== Sus scrofa GPALPP1 – GPALPP motifs-containing protein 1 ==

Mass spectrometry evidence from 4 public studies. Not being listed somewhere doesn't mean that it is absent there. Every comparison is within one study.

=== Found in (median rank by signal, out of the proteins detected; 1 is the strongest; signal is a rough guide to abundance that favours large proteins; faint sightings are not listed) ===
• granulosa cells  no. 2500 of 4300 (1 study)
• pancreas  no. 3800 of 6500 (2 studies, 3500 to 4100)
• pancreatic ductal organoids  no. 4700 of 8300 (1 study)